== Os03g0297100 – 40S ribosomal protein S7, Oryza sativa ==

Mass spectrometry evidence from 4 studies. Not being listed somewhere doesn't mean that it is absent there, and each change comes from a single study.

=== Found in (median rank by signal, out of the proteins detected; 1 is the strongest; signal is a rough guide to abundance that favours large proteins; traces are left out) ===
  seed | rank 120 of 6000 (1 study)
  leaf | rank 820 of 7800 (3 studies, 150 to 2900)

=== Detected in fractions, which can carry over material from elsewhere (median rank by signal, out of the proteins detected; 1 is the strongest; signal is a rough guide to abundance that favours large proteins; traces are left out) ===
  mature grain, starch granules | rank 250 of 1200 (1 study)

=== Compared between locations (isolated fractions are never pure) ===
  seed vs leaf [Oryza sativa]: 2.2x higher (n=3)